Zinc finger protein 354C (Znf354c), Mus musculus

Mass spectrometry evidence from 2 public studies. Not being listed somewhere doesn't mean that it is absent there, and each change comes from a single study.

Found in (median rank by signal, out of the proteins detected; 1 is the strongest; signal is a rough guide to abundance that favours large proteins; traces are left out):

- spinal cord stem cell cultures | #1200 of 4900 (1 study)
- anterior presomitic mesoderm | #2300 of 7500 (1 study)
- somites | #2400 of 7500 (1 study)
- posterior presomitic mesoderm | #2500 of 7400 (1 study)